Title: irf2bp2a (Interferon regulatory factor 2-binding protein 2-A), Danio rerio

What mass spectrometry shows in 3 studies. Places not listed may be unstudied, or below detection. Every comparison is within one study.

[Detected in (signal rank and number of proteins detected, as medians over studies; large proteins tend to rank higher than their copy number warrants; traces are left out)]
• PAC2 cells	rank 2300 of 6400 (1 study)
• embryo	rank 3500 of 7700 (1 study)
• larval trunk	rank 3300 of 5700 (1 study)